# Glycine max IMPDH1 – Inosine-5'-monophosphate dehydrogenase [I1MJD7]

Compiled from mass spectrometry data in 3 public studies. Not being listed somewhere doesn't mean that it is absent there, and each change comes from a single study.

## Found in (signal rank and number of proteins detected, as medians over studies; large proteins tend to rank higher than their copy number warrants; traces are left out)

- seed [no. 1100 of 3500 (1 study)]
- alternative protein food [no. 1500 of 4300 (1 study)]
- leaf [no. 1300 of 1900 (1 study)]